Title: G6PD, Glucose-6-phosphate 1-dehydrogenase, Felis catus

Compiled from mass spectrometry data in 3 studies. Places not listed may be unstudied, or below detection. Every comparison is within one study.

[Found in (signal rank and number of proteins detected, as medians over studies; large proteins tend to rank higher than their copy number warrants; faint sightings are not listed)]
  oocytes | no. 510 of 3200 (1 study)
  renal cortex | no. 500 of 2600 (1 study)
  renal medulla | no. 780 of 2400 (1 study)
  connective tissue | no. 1200 of 1800 (1 study)